# XP_005667428.1 (transgelin isoform X2), Sus scrofa

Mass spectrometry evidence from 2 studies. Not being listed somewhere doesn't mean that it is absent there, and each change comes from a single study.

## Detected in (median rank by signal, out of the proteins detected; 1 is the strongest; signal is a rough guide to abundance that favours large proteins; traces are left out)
maxillary alveolar bone: no. 200 of 430 (1 study)
mandibular alveolar bone: no. 270 of 400 (1 study)
heart: no. 580 of 900 (1 study)